CFH – Complement factor H, Macaca mulatta [H9H3P6]

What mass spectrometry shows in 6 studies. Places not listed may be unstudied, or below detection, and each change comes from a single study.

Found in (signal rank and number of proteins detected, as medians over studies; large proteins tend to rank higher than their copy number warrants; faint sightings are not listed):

seminal plasma [no. 53 of 1600 (1 study)]
cerebrospinal fluid [no. 62 of 750 (1 study)]
aqueous humor [no. 34 of 170 (1 study)]
aortic arch [no. 500 of 4800 (1 study)]
ovary [no. 490 of 4400 (1 study)]
femoral vein [no. 560 of 3300 (1 study)]
carotid artery [no. 650 of 4500 (1 study)]
facial skin [no. 620 of 3400 (1 study)]
skin of back [no. 910 of 5300 (1 study)]
femoral artery [no. 750 of 3500 (1 study)]
pituitary gland [no. 1100 of 7200 (1 study)]
uterus [no. 1100 of 4800 (1 study)]
liver [no. 1100 of 4900 (1 study)]
lung [no. 1400 of 6200 (1 study)]
cecum [no. 1400 of 6500 (1 study)]
spleen [no. 1500 of 6400 (1 study)]
thyroid gland [no. 1400 of 5000 (1 study)]
adrenal gland [no. 1800 of 7100 (1 study)]
stomach [no. 1700 of 6600 (1 study)]
kidney [no. 1700 of 5900 (1 study)]
duodenum [no. 1800 of 5900 (1 study)]
heart [no. 1300 of 3300 (1 study)]
fallopian tube [no. 1900 of 6400 (1 study)]
ileocecum [no. 1800 of 5300 (1 study)]
thymus [no. 2500 of 6800 (1 study)]
pancreas [no. 2600 of 5300 (1 study)]

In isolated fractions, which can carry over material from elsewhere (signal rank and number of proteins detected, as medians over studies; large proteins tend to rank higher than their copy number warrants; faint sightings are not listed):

blood plasma, depleted of abundant proteins [no. 9 of 300 (1 study)]
amniotic fluid, depleted of abundant proteins [no. 36 of 1300 (1 study)]

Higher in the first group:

elderly (23-27 years) vs juvenile (3 years) — aortic arch of female rhesus macaques — 4.1× (n=4)

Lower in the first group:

gestation day 110 vs day 85 — albumin-depleted amniotic fluid from pregnant rhesus macaques — 1.5× (n=7)
gestation day 135 vs day 85 — albumin-depleted amniotic fluid from pregnant rhesus macaques — 1.8× (n=7)